## Drosophila melanogaster Mccc2 – Probable methylcrotonoyl-CoA carboxylase beta chain, mitochondrial [Q9V9A7]

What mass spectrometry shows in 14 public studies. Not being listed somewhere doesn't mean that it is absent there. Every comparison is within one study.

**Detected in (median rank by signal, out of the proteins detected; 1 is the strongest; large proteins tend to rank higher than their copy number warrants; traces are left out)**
  trachea	no. 410 of 700 (1 study)
  S2R+ cells	no. 1500 of 4200 (1 study)
  whole body	no. 1600 of 4900 (2 studies, 1200 to 2000)
  prepupa	no. 1900 of 6900 (1 study)
  head	no. 1600 of 4600 (4 studies, 670 to 2200)
  larva	no. 1800 of 5100 (2 studies, 1600 to 1900)
  midgut	no. 1500 of 2400 (1 study)
  flight muscle	no. 1500 of 2200 (1 study)
  testis	no. 2500 of 5700 (1 study)

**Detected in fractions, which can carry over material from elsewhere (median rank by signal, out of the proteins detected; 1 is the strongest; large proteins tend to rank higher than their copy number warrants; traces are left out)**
  S2 cells, lipid droplets	no. 520 of 4100 (1 study)

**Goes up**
  P. entomophila infection (6 h) vs uninfected [dissected guts of adult male Drosophila melanogaster]: 2.2-fold (n=5)
  P. entomophila infection (16 h) vs uninfected [dissected guts of adult male Drosophila melanogaster]: 2.4-fold (n=5)
  P. entomophila infection (16 h) vs uninfected [dissected guts of adult female Drosophila melanogaster]: 2.2-fold (n=5)